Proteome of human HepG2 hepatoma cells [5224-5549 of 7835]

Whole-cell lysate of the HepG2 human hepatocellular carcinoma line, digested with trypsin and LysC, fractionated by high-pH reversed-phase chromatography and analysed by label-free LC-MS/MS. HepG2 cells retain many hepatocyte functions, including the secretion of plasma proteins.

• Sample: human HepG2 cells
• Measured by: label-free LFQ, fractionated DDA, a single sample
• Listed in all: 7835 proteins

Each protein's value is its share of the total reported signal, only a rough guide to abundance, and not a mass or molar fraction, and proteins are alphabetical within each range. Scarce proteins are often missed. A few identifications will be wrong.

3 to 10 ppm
• A8K7W3 Protein SGT1 homolog
• ABCC5 [O15440]
• ABHD6 [Q9BV23]
• ADIRF [Q15847]
• AFF1 [P51825]
• AIF1L [Q9BQI0]
• ALG3 [Q92685]
• ALG6 [Q9Y672]
• ALKBH1 [Q13686]
• AMDHD1 [Q96NU7]
• ANAPC4 [Q9UJX5]
• ANGEL2 [Q5VTE6]
• AP4E1 [Q9UPM8]
• APPL2 [Q8NEU8]
• ARHGAP27 [Q6ZUM4]
• ASNSD1 [U3KQP1]
• ATG13 [O75143]
• ATG2A [Q2TAZ0]
• ATXN7L3B [Q96GX2]
• AVEN [Q9NQS1]
• B4DHM5 Phosphoglycerate kinase
• B4DVM9 [histone H3]-trimethyl-L-lysine(4) demethylase
• B4DZC6 BBSome complex member BBS5
• B4E2P4 cDNA FLJ58474, highly similar to Xaa-Pro aminopeptidase 1
• B4GALT7 [Q9UBV7]
• BAD [Q92934]
• BBC3 [Q9BXH1]
• BCAP29 [Q9UHQ4]
• BCAS3 [Q9H6U6]
• BCL7B [Q9BQE9]
• BECN1 [Q14457]
• BIRC2 [Q13490]
• BLOC1S1 [P78537]
• BLTP1 [Q2LD37]
• BNIP3 [Q12983]
• C12orf57 [Q99622]
• C1orf198 [Q9H425]
• C1orf226 [A1L170]
• C1orf50 [Q9BV19]
• C2CD2 [Q9Y426]
• C5orf24 [Q7Z6I8]
• CAAP1 [Q9H8G2]
• CABIN1 [Q9Y6J0]
• CADPS2 [Q86UW7]
• CAMK4 [Q16566]
• CAMSAP1 [Q5T5Y3]
• CARNMT1 [Q8N4J0]
• CCDC85C [A6NKD9]
• CCNL2 [Q96S94]
• CCNYL1 [Q8N7R7]
• CDK17 [Q00537]
• CHMP1B [Q7LBR1]
• CIC [I3L2J0]
• CIZ1 [Q9ULV3]
• CLASRP [Q8N2M8]
• CLCN3 [P51790]
• CLK3 [P49761]
• CMIP [Q8IY22]
• CNOT8 [Q9UFF9]
• COL12A1 [Q99715]
• COLGALT2 [Q8IYK4]
• COMMD1 [Q8N668]
• CTDSP1 [Q9GZU7]
• CTU1 [Q7Z7A3]
• CUL9 [Q8IWT3]
• CYB5R4 [Q7L1T6]
• DCAF5 [Q96JK2]
• DCP1B [Q8IZD4]
• DCP2 [Q8IU60]
• DDO [Q99489]
• DGUOK [Q16854]
• DIPK2A [Q8NDZ4]
• DNMBP [Q6XZF7]
• DOCK6 [Q96HP0]
• DPP8 [Q6V1X1]
• DTNA [Q9Y4J8]
• DUS1L [Q6P1R4]
• DUS2 [Q9NX74]
• DUSP11 [O75319]
• E2F4 [Q16254]
• E2k [Q16187]
• EBAG9 [O00559]
• ECD [O95905]
• EIF2AK3 [Q9NZJ5]
• ELL [P55199]
• EML1 [O00423]
• EPN2 [I3L2B2]
• ERN1 [O75460]
• ERRFI1 [Q9UJM3]
• EXT2 [Q93063]
• FAM120B [Q96EK7]
• FAS [P25445]
• FBXL12 [Q9NXK8]
• FBXL20 [Q96IG2]
• FBXO3 [Q9UK99]
• FBXO30 [Q8TB52]
• FCGRT [P55899]
• FGFR4 [P22455]
• FHIP2A [Q5W0V3]
• FHL3 [Q13643]
• FKBP7 [Q9Y680]
• FOXA2 [Q9Y261]
• FOXP4 [Q8IVH2]
• GASK1B [Q6UWH4]
• GBA2 [Q9HCG7]
• GGT7 [Q9UJ14]
• GLA [P06280]
• GMEB2 [Q9UKD1]
• GREB1 [Q4ZG55]
• GRN [P28799]
• GTF2H3 [Q13889]
• GTPBP2 [Q9BX10]
• GYG2 [O15488]
• H1-3 [P16402]
• HAUS1 [Q96CS2]
• HAUS2 [Q9NVX0]
• HAUS3 [Q68CZ6]
• HAUS4 [Q9H6D7]
• hCG_1994888 [A0A024R161]
• HDAC3 [O15379]
• HECTD3 [Q5T447]
• HELLS [Q9NRZ9]
• HMGXB4 [Q9UGU5]
• HMMR [O75330]
• HRC [P23327]
• ICMT [O60725]
• IFRD2 [Q12894]
• IMPA2 [O14732]
• IMPACT [A0A024RC24]
• INO80 [Q9ULG1]
• INPP5F [Q9Y2H2]
• INTS11 [Q5TA45]
• IP6K1 [Q92551]
• IRAK1 [P51617]
• ISCA1 [Q9BUE6]
• JUNB [P17275]
• KANSL3 [Q9P2N6]
• KAT6A [Q92794]
• KIDINS220 [Q9ULH0]
• KIFAP3 [Q92845]
• LAMTOR4 [Q0VGL1]
• LMBRD1 [Q9NUN5]
• LONP2 [Q86WA8]
• MAF1 [Q9H063]
• MAFK [O60675]
• MAN1A2 [O60476]
• MAPK7 [Q13164]
• MARVELD2 [A0A0G2JQ38]
• MAX [P61244]
• MEAF6 [Q9HAF1]
• MED20 [Q9H944]
• MED25 [Q71SY5]
• MED29 [Q9NX70]
• MFSD1 [Q9H3U5]
• MIB1 [Q86YT6]
• MICAL1 [Q8TDZ2]
• MIDEAS [Q6PJG2]
• MIER1 [Q8N108]
• MOCS2 [O96007]
• MOSPD2 [Q8NHP6]
• MRFAP1 [Q9Y605]
• MRGBP [Q9NV56]
• MTERF3 [Q96E29]
• MTERF4 [Q7Z6M4]
• MTF2 [Q9Y483]
• MTFR1 [Q15390]
• MTMR3 [Q13615]
• MTRES1 [Q9P0P8]
• MTRF1 [O75570]
• MTSS2 [Q765P7]
• MZT1 [Q08AG7]
• MZT2B [Q6NZ67]
• NAA16 [Q6N069]
• NBEA [Q8NFP9]
• NCK2 [O43639]
• NDUFAF6 [Q330K2]
• NEPRO [Q6NW34]
• NFATC3 [Q12968]
• NFIC [P08651]
• NKAP [Q8N5F7]
• NMI [Q13287]
• NR2C2 [P49116]
• NR5A1 [Q13285]
• NRDE2 [Q9H7Z3]
• NSUN6 [Q8TEA1]
• NUDT3 [O95989]
• OBSL1 [O75147]
• OXLD1 [Q5BKU9]
• PARP10 [A2RUM0]
• PARS2 [Q7L3T8]
• PAXIP1 [Q6ZW49]
• PBX2 [P40425]
• PCSK9 [Q8NBP7]
• PDCD2 [Q16342]
• PDE4DIP [Q5VU43]
• PDK3 [Q15120]
• PDLIM3 [Q53GG5]
• PDRG1 [Q9NUG6]
• PGS1 [Q32NB8]
• PI4KB [Q9UBF8]
• PIGW [Q7Z7B1]
• PLD2 [O14939]
• PLXND1 [Q9Y4D7]
• PMF1 [Q6P1K2]
• PPP2CB [P62714]
• PPP4R3B [Q5MIZ7]
• PPT2 [G8JLL2]
• PRKRIP1 [Q9H875]
• PROSER2 [Q86WR7]
• PRRC2B [Q5JSZ5]
• PRXL2B [Q8TBF2]
• PSMB10 [P40306]
• PTGFRN [Q9P2B2]
• Q5U0L9 Homer protein homolog 3
• Q6ZNF7 cDNA FLJ16146 fis, clone BRAMY2040159, highly similar to Homo sapiens MRIP-1 mRNA
• Q8IUI2 MAZ protein
• RAB27B [O00194]
• RAB2B [Q8WUD1]
• RABL3 [Q5HYI8]
• RAD17 [O75943]
• RALBP1 [Q15311]
• RAMAC [Q9BTL3]
• RBPMS [Q93062]
• RCOR3 [Q9P2K3]
• RELL1 [Q8IUW5]
• RERE [Q9P2R6]
• RIGI [O95786]
• RIOK2 [Q9BVS4]
• RNASEH1 [O60930]
• RNF181 [Q9P0P0]
• RPGRIP1 [Q96KN7]
• RSRC2 [Q7L4I2]
• SALL1 [Q9NSC2]
• SAP30 [O75446]
• SHANK2 [Q9UPX8]
• SINHCAF [Q9NP50]
• SLC12A9 [Q9BXP2]
• SLC20A1 [Q8WUM9]
• SLC25A46 [Q96AG3]
• SLC27A1 [Q6PCB7]
• SLC2A8 [Q9NY64]
• SLC30A5 [Q8TAD4]
• SLC41A3 [Q96GZ6]
• SMIM1 [B2RUZ4]
• SMIM13 [P0DJ93]
• SMIM20 [Q8N5G0]
• SNIP1 [Q8TAD8]
• SNRK [Q9NRH2]
• SNX17 [Q15036]
• SNX18 [Q96RF0]
• SPHK1 [Q9NYA1]
• SREBF2 [Q12772]
• SRGAP1 [Q7Z6B7]
• SS18 [Q15532]
• ST3GAL1 [Q11201]
• STARD13 [Q9Y3M8]
• STEEP1 [Q9H5V9]
• SUGCT [Q9HAC7]
• TAF2 [Q6P1X5]
• TBC1D10A [Q9BXI6]
• TBC1D17 [Q9HA65]
• TBC1D2B [Q9UPU7]
• TBL1X [O60907]
• TDP1 [Q9NUW8]
• TEAD1 [P28347]
• TFAP4 [Q01664]
• TFEB [P19484]
• TGFBRAP1 [Q8WUH2]
• THTPA [Q9BU02]
• TIMM22 [Q9Y584]
• TLCD1 [Q96CP7]
• TLCD3A [Q8TBR7]
• TMEM135 [Q86UB9]
• TMEM177 [Q53S58]
• TMEM222 [Q9H0R3]
• TMEM223 [A0PJW6]
• TMEM256 [Q8N2U0]
• TNFRSF10D [Q9UBN6]
• TNS1 [Q9HBL0]
• TONSL [Q96HA7]
• TOP3A [Q13472]
• TOR2A [Q5JU69]
• TOR3A [Q9H497]
• TPX2 [Q9ULW0]
• TRIM11 [Q96F44]
• TRIQK [Q629K1]
• TSC22D2 [O75157]
• TTC33 [Q6PID6]
• TTC4 [O95801]
• TTF1 [Q15361]
• TTF2 [Q9UNY4]
• TUBAL3 [A6NHL2]
• TXNDC11 [Q6PKC3]
• TXNIP [Q9H3M7]
• TYSND1 [Q2T9J0]
• UBE2E2 [Q96LR5]
• UBE2F [Q969M7]
• UNC13B [O14795]
• UQCC4 [Q4G0I0]
• USP22 [Q9UPT9]
• UTP23 [Q9BRU9]
• UXT [Q9UBK9]
• VPS13D [Q5THJ4]
• VPS37C [A5D8V6]
• VPS72 [Q15906]
• WDR37 [Q9Y2I8]
• WDR45B [Q5MNZ6]
• WDR83 [Q9BRX9]
• WIPI1 [Q5MNZ9]
• WRAP53 [Q9BUR4]
• YIF1B [Q5BJH7]
• YJU2B [P13994]
• ZBED1 [O96006]
• ZCCHC17 [Q9NP64]
• ZDHHC13 [Q8IUH4]
• ZDHHC17 [Q8IUH5]
• ZFYVE19 [Q96K21]
• ZMAT2 [Q96NC0]
• ZMYND11 [Q15326]
• ZNF280C [Q8ND82]
• ZNF384 [Q8TF68]
• ZNF460 [Q14592]
• ZNF48 [Q96MX3]
• ZNF556 [Q9HAH1]
• ZNF608 [Q9ULD9]
• ZNF644 [Q9H582]